## translation initiation factor IF-2 (infB), Azotobacter vinelandii

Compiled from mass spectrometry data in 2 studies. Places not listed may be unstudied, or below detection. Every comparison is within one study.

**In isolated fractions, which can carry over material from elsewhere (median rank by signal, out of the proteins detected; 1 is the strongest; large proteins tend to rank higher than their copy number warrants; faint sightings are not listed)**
cultured cells, outer membrane — no. 67 of 430 (1 study)
cultured cells, partially purified extract — no. 240 of 1300 (1 study)
cultured cells, cytoplasm — no. 210 of 750 (1 study)